**PP_0411 (Polyamine-transporting ATPase) in Pseudomonas putida [Q88QS7]**

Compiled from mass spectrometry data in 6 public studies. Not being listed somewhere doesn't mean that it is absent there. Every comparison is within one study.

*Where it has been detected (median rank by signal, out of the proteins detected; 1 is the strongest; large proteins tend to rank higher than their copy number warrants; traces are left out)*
* cultured cells | #1100 of 1900 (6 studies, 750 to 1300)

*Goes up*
* fleQ deletion vs parent strain [engineered Pseudomonas putida KT2440 strain 2162 cells]: 1.9-fold (n=4)
* gacA deletion vs parent strain [engineered Pseudomonas putida KT2440 strain 2162 cells]: 4.6-fold (n=4)
* acetate vs glucose as carbon source [Pseudomonas putida KT2440 wild-type strain cultures]: 3.1-fold (n=3)
* 1 g/L isoprenol vs glucose [Pseudomonas putida KT2440 wild-type cells carrying plasmid pTE518]: 3.5-fold (n=2)
* 2 g/L isoprenol vs glucose [Pseudomonas putida KT2440 wild-type cells carrying plasmid pTE518]: 3.1-fold (n=2)

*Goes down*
* 48 h vs 8 h in deepwell plates [Pseudomonas putida KT2440 engineered strain 2595]: 2.9-fold (n=3)